Title: Akkermansia muciniphila hisG, ATP phosphoribosyltransferase [B2UR48]

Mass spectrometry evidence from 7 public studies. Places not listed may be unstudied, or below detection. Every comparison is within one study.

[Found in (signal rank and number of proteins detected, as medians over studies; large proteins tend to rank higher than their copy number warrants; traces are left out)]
* cultured cells: no. 230 of 1300 (5 studies, 120 to 370)
* feces (Mus musculus with Bacteroides caecimuris with Akkermansia muciniphila): no. 2100 of 3900 (1 study)

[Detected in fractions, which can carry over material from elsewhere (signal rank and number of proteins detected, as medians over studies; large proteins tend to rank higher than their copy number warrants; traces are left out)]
* cultured cells, EV-free supernatant: no. 99 of 1000 (1 study)
* cultured cells, extracellular vesicles: no. 210 of 1200 (1 study)

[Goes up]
* added Akkermansia muciniphila vs Bacteroides caecimuris alone, in control mice — feces of gnotobiotic mice colonized with Bacteroides caecimuris — quantified only in wild type, +Akkermansia (n=6)
* added Akkermansia muciniphila vs Bacteroides caecimuris alone, in Hsp60-deleted mice — feces of gnotobiotic mice colonized with Bacteroides caecimuris — quantified only in Hsp60 deletion, +Akkermansia (n=6)

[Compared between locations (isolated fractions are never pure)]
* extracellular vesicles vs EV-free supernatant — secreted fractions of Akkermansia muciniphila culture medium — 3.8-fold lower (n=3)